**Human BT-474 breast cancer cell culture medium after 1 µM rotenone**

BT-474 cells, a human breast carcinoma line, were cultured in RPMI-1640 with dialysed serum and treated with 1 µM rotenone or DMSO for 24 h, after which the medium was sampled. Rotenone inhibits mitochondrial complex I, forcing cells to rely on glycolysis for ATP.

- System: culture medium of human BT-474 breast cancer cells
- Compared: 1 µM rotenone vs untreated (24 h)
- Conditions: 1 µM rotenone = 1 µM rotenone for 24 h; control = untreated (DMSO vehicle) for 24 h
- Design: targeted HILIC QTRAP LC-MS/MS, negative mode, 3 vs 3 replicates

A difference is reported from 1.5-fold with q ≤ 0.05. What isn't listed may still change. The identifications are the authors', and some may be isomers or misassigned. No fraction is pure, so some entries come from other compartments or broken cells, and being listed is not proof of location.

Of 74 compounds tested, 6 were higher and 4 lower in “1 µM rotenone” than in “control”.

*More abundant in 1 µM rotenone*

| metabolite | fold change | replicates agreeing | q |
| --- | --- | --- | --- |
| 4-Aminobenzoic acid | 7.4× | 3/3 | 0.001 |
| Lactic acid | 3.4× | 3/3 | 9e-06 |
| Malic acid | 2.5× | 3/3 | 0.0003 |
| Fumaric acid | 2.3× | 3/3 | 0.01 |
| Acetic acid | 2.3× | 3/3 | 0.02 |
| Taurine | 2.3× | 3/3 | 0.0001 |

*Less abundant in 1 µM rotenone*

| name | fold change | replicates agreeing | q |
| --- | --- | --- | --- |
| Glucose | 2.1× | 3/3 | 0.0001 |
| 2-Oxoglutaric acid | 2× | 3/3 | 0.003 |
| Uric acid | 1.6× | 3/3 | 0.003 |
| Urea | 1.5× | 3/3 | 0.0003 |

Glucose falls and lactate rises in the medium, as expected for respiration-blocked cells. Malate and fumarate are also higher, suggesting cells export these four-carbon acids when the TCA cycle is disrupted, whereas 2-oxoglutarate is lower.